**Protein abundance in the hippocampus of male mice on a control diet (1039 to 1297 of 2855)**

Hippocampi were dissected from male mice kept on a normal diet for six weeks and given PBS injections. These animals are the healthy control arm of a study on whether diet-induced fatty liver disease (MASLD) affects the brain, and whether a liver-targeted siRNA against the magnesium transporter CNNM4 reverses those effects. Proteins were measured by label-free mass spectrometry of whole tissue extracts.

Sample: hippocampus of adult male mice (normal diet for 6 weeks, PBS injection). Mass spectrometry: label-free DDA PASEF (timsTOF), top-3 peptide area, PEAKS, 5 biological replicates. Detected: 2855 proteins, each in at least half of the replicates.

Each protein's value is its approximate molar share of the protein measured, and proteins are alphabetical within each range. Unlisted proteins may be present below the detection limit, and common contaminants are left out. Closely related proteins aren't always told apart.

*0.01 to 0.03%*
gene name,description
Abhd6,Monoacylglycerol lipase ABHD6
Adam23,Disintegrin and metalloproteinase domain-containing protein 23
Adcy9,Adenylate cyclase type 9
Ak3,"GTP:AMP phosphotransferase AK3, mitochondrial"
Ak4,"Adenylate kinase 4, mitochondrial"
Akr7a2,Aflatoxin B1 aldehyde reductase member 2
Aldh1a1,Aldehyde dehydrogenase 1A1
Ap3b2,AP-3 complex subunit beta-2
Arhgef7,Rho guanine nucleotide exchange factor 7
Arl8a,ADP-ribosylation factor-like protein 8A
Arpc5,Actin-related protein 2/3 complex subunit 5
Arpc5l,Actin-related protein 2/3 complex subunit 5-like protein
Arrb1,Beta-arrestin-1
Atcay,Caytaxin
Atl1,Atlastin-1
Atl3,Atlastin-3
Atp2c1,Calcium-transporting ATPase type 2C member 1
Atp6ap1,V-type proton ATPase subunit S1
Bag6,Large proline-rich protein BAG6
Bcat1,"Branched-chain-amino-acid aminotransferase, cytosolic"
Bphl,Serine hydrolase BPHL
Cacna2d3,Voltage-dependent calcium channel subunit alpha-2/delta-3
Cd82,CD82 antigen
Cdh2,Cadherin-2
Cds2,Phosphatidate cytidylyltransferase 2
Celf2,CUGBP Elav-like family member 2
Chchd6,MICOS complex subunit Mic25
Chmp5,Charged multivesicular body protein 5
Ckap5,Cytoskeleton-associated protein 5
Clic4,Chloride intracellular channel protein 4
Clptm1,Putative lipid scramblase CLPTM1
Cnksr2,Connector enhancer of kinase suppressor of ras 2
Cntfr,Ciliary neurotrophic factor receptor subunit alpha
Copb2,Coatomer subunit beta'
Cops4,COP9 signalosome complex subunit 4
Coro1b,Coronin-1B
Coro7,Coronin-7
Cplx1,Complexin-1
Csnk2a2,Casein kinase II subunit alpha'
Ctnna1,Catenin alpha-1
Ctnnd2,Catenin delta-2
Ctsb,Cathepsin B
Cyb5a,Cytochrome b5
Cyb5r3,NADH-cytochrome b5 reductase 3
Dctn4,Dynactin subunit 4
Ddost,Dolichyl-diphosphooligosaccharide--protein glycosyltransferase 48 kDa subunit
Ddx1,ATP-dependent RNA helicase DDX1
Ddx17,Probable ATP-dependent RNA helicase DDX17
Ddx5,Probable ATP-dependent RNA helicase DDX5
Decr1,"2,4-dienoyl-CoA reductase [(3E)-enoyl-CoA-producing], mitochondrial"
Dlgap3,Disks large-associated protein 3
Dnajb11,DnaJ homolog subfamily B member 11
Dpp10,Inactive dipeptidyl peptidase 10
Dpp3,Dipeptidyl peptidase 3
Ehd1,EH domain-containing protein 1
Eif1ax,"Eukaryotic translation initiation factor 1A, X-chromosomal"
Eif2b4,Translation initiation factor eIF2B subunit delta
Eif2s1,Eukaryotic translation initiation factor 2 subunit 1
Eif5a,Eukaryotic translation initiation factor 5A-1
Elavl1,ELAV-like protein 1
Elavl3,ELAV-like protein 3
Endod1,Endonuclease domain-containing 1 protein
Enoph1,Enolase-phosphatase E1
Epn2,Epsin-2
Eprs1,Bifunctional glutamate/proline--tRNA ligase
Erlin2,Erlin-2
Exog,"Nuclease EXOG, mitochondrial"
Ezr,Ezrin
Fahd2a,"Oxaloacetate tautomerase Fahd2a, mitochondrial"
Fam131b,Protein FAM131B
Farsb,Phenylalanine--tRNA ligase beta subunit
Fech,"Ferrochelatase, mitochondrial"
Flot2,Flotillin-2
G3bp2,Ras GTPase-activating protein-binding protein 2
Gabbr1,Gamma-aminobutyric acid type B receptor subunit 1
Gabbr2,Gamma-aminobutyric acid type B receptor subunit 2
Gabrb3,Gamma-aminobutyric acid receptor subunit beta-3
Gak,Cyclin-G-associated kinase
Ggt7,Glutathione hydrolase 7
Glg1,Golgi apparatus protein 1
Gng10,Guanine nucleotide-binding protein G(I)/G(S)/G(O) subunit gamma-10
Gng3,Guanine nucleotide-binding protein G(I)/G(S)/G(O) subunit gamma-3
Gpr37l1,G-protein coupled receptor 37-like 1
Gprin1,G protein-regulated inducer of neurite outgrowth 1
Gps1,COP9 signalosome complex subunit 1
Gpx4,Phospholipid hydroperoxide glutathione peroxidase GPX4
Gria3,Glutamate receptor 3
Grin2a,"Glutamate receptor ionotropic, NMDA 2A"
Grm5,Metabotropic glutamate receptor 5
Gstm7,Glutathione S-transferase Mu 7
H2ac20,Histone H2A type 2-C
Hars1,"Histidine--tRNA ligase, cytoplasmic"
Hcn1,Potassium/sodium hyperpolarization-activated cyclic nucleotide-gated channel 1
Hdgf,Hepatoma-derived growth factor
Hibadh,"3-hydroxyisobutyrate dehydrogenase, mitochondrial"
Hibch,"3-hydroxyisobutyryl-CoA hydrolase, mitochondrial"
Hmgb1,High mobility group protein B1
Hmgcs1,"Hydroxymethylglutaryl-CoA synthase, cytoplasmic"
Hnrnpf,Heterogeneous nuclear ribonucleoprotein F
Homer1,Homer protein homolog 1
Hpcal1,Hippocalcin-like protein 1
Hras,GTPase HRas
Hsd17b10,3-hydroxyacyl-CoA dehydrogenase type-2
Hyou1,Hypoxia up-regulated protein 1
Inpp4a,Inositol polyphosphate-4-phosphatase type I A
Ipo5,Importin-5
Iqgap2,Ras GTPase-activating-like protein IQGAP2
Itm2b,Integral membrane protein 2B
Itpr1,"Inositol 1,4,5-trisphosphate-gated calcium channel ITPR1"
Itsn1,Intersectin-1
Kalrn,Kalirin
Kars1,Lysine--tRNA ligase
Kcnma1,Calcium-activated potassium channel subunit alpha-1
Khdrbs1,"KH domain-containing, RNA-binding, signal transduction-associated protein 1"
Kif3b,Kinesin-like protein KIF3B
Kif5b,Kinesin-1 heavy chain
Kpna3,Importin subunit alpha-4
Lars1,"Leucine--tRNA ligase, cytoplasmic"
Lonp1,"Lon protease homolog, mitochondrial"
Lrp1,Prolow-density lipoprotein receptor-related protein 1
Lrrc7,Leucine-rich repeat-containing protein 7
Lxn,Latexin
Map1lc3a,Microtubule-associated protein 1 light chain 3 alpha
Map6d1,MAP6 domain-containing protein 1
Mapk10,Mitogen-activated protein kinase 10
Mapre1,Microtubule-associated protein RP/EB family member 1
Mat2a,S-adenosylmethionine synthase isoform type-2
Me1,NADP-dependent malic enzyme
Mgll,Monoglyceride lipase
Mob4,MOB-like protein phocein
Mpst,3-mercaptopyruvate sulfurtransferase
Mthfd1,"C-1-tetrahydrofolate synthase, cytoplasmic"
Mtnd1,NADH-ubiquinone oxidoreductase chain 1
Myef2,Myelin expression factor 2
Myo6,Unconventional myosin-VI
Nadk2,"NAD kinase 2, mitochondrial"
Nae1,NEDD8-activating enzyme E1 regulatory subunit
Nap1l1,Nucleosome assembly protein 1-like 1
Nap1l4,Nucleosome assembly protein 1-like 4
Naxd,ATP-dependent (S)-NAD(P)H-hydrate dehydratase
Nceh1,Neutral cholesterol ester hydrolase 1
Ndrg4,Protein NDRG4
Ndufs7,"NADH dehydrogenase [ubiquinone] iron-sulfur protein 7, mitochondrial"
Necab2,N-terminal EF-hand calcium-binding protein 2
Nfs1,Cysteine desulfurase
Nherf1,Na(+)/H(+) exchange regulatory cofactor NHE-RF1
Nid1,Nidogen-1
Nomo1,BOS complex subunit NOMO1
Nptx1,Neuronal pentraxin-1
Ogfr,Opioid growth factor receptor
Omg,Oligodendrocyte-myelin glycoprotein
Osbp,Oxysterol-binding protein 1
Osbpl1a,Oxysterol-binding protein-related protein 1
Pa2g4,Proliferation-associated protein 2G4
Pacs1,Phosphofurin acidic cluster sorting protein 1
Pacsin2,Protein kinase C and casein kinase substrate in neurons protein 2
Padi2,Protein-arginine deiminase type-2
Park7,Parkinson disease protein 7 homolog
Pck2,"Phosphoenolpyruvate carboxykinase [GTP], mitochondrial"
Pde1a,"Dual specificity calcium/calmodulin-dependent 3',5'-cyclic nucleotide phosphodiesterase 1A"
Pdk3,"[Pyruvate dehydrogenase (acetyl-transferring)] kinase isozyme 3, mitochondrial"
Pepd,Xaa-Pro dipeptidase
Pick1,PRKCA-binding protein
Pip4k2a,Phosphatidylinositol 5-phosphate 4-kinase type-2 alpha
Pip4k2c,Phosphatidylinositol 5-phosphate 4-kinase type-2 gamma
Plaa,Phospholipase A-2-activating protein
Plch2,"1-phosphatidylinositol 4,5-bisphosphate phosphodiesterase eta-2"
Ppid,Peptidyl-prolyl cis-trans isomerase D
Ppm1a,Protein phosphatase 1A
Ppme1,Protein phosphatase methylesterase 1
Ppp2ca,Serine/threonine-protein phosphatase 2A catalytic subunit alpha isoform
Prkar1a,cAMP-dependent protein kinase type I-alpha regulatory subunit
Prpf19,Pre-mRNA-processing factor 19
Prpsap2,Phosphoribosyl pyrophosphate synthase-associated protein 2
Prrt1,Proline-rich transmembrane protein 1
Psd,PH and SEC7 domain-containing protein 1
Psmc4,26S proteasome regulatory subunit 6B
Psmd12,26S proteasome non-ATPase regulatory subunit 12
Psmd13,26S proteasome non-ATPase regulatory subunit 13
Psmd3,26S proteasome non-ATPase regulatory subunit 3
Psmd5,26S proteasome non-ATPase regulatory subunit 5
Psmd6,26S proteasome non-ATPase regulatory subunit 6
Ptbp2,Polypyrimidine tract-binding protein 2
Ptms,Parathymosin
Ptpn11,Tyrosine-protein phosphatase non-receptor type 11
Rab21,Ras-related protein Rab-21
Rabggta,Geranylgeranyl transferase type-2 subunit alpha
Rapgef2,Rap guanine nucleotide exchange factor 2
Rasgrf1,Ras-specific guanine nucleotide-releasing factor 1
Reep5,Receptor expression-enhancing protein 5
Rftn2,Raftlin-2
Rida,2-iminobutanoate/2-iminopropanoate deaminase
Rimbp2,RIMS-binding protein 2
Rnpep,Aminopeptidase B
Rpl11,Large ribosomal subunit protein uL5
Rpl27a,Large ribosomal subunit protein uL15
Rps20,Small ribosomal subunit protein uS10
Rps25,Small ribosomal subunit protein eS25
Rps6,Small ribosomal subunit protein eS6
Rpsa,Small ribosomal subunit protein uS2
Rragc,Ras-related GTP-binding protein C
Sacm1l,Phosphatidylinositol-3-phosphatase SAC1
Sar1b,Small COPII coat GTPase SAR1B
Sec13,Protein SEC13 homolog
Sec14l2,SEC14-like protein 2
Selenbp1,Methanethiol oxidase
Septin4,Septin-4
Serbp1,SERPINE1 mRNA-binding protein 1
Serpinb6,Serpin B6
Sgta,Small glutamine-rich tetratricopeptide repeat-containing protein alpha
Shank2,SH3 and multiple ankyrin repeat domains protein 2
Sipa1l1,Signal-induced proliferation-associated 1-like protein 1
Slc17a6,Vesicular glutamate transporter 2
Slc27a4,Long-chain fatty acid transport protein 4
Slc6a7,Sodium-dependent proline transporter
Slc7a14,Solute carrier family 7 member 14
Slc8a1,Sodium/calcium exchanger 1
Slk,STE20-like serine/threonine-protein kinase
Smap1,Stromal membrane-associated protein 1
Snap47,Synaptosomal-associated protein 47
Snca,Alpha-synuclein
Snph,Syntaphilin
Snrpd3,Small nuclear ribonucleoprotein Sm D3
Snta1,Alpha-1-syntrophin
Srgap3,SLIT-ROBO Rho GTPase-activating protein 3
Srrm2,Serine/arginine repetitive matrix protein 2
Srsf1,Serine/arginine-rich splicing factor 1
Srsf2,Serine/arginine-rich splicing factor 2
Stxbp5l,Syntaxin-binding protein 5-like
Synj2bp,Synaptojanin-2-binding protein
Synpo,Synaptopodin
Tbc1d24,TBC1 domain family member 24
Tecpr1,Tectonin beta-propeller repeat-containing protein 1
Them4,Acyl-coenzyme A thioesterase THEM4
Timm50,Mitochondrial import inner membrane translocase subunit TIM50
Tln2,Talin-2
Tmem65,Transmembrane protein 65
Tnc,Tenascin
Tnks1bp1,182 kDa tankyrase-1-binding protein
Tom1l2,TOM1-like protein 2
Tomm34,Mitochondrial import receptor subunit TOM34
Tprg1l,Tumor protein p63-regulated gene 1-like protein
Tsn,Translin
Tubb6,Tubulin beta-6 chain
Txnl1,Thioredoxin-like protein 1
Ubp1,Upstream-binding protein 1
Ubxn6,UBX domain-containing protein 6
Uchl3,Ubiquitin carboxyl-terminal hydrolase isozyme L3
Usp15,Ubiquitin carboxyl-terminal hydrolase 15
Usp7,Ubiquitin carboxyl-terminal hydrolase 7
Usp9x,Ubiquitin carboxyl-terminal hydrolase 9X
Vapb,Vesicle-associated membrane protein-associated protein B
Vat1,Synaptic vesicle membrane protein VAT-1 homolog
Vat1l,Synaptic vesicle membrane protein VAT-1 homolog-like
Vps29,Vacuolar protein sorting-associated protein 29
Vta1,Vacuolar protein sorting-associated protein VTA1 homolog
Xpnpep1,Xaa-Pro aminopeptidase 1
Xpo1,Exportin-1
Ykt6,Synaptobrevin homolog YKT6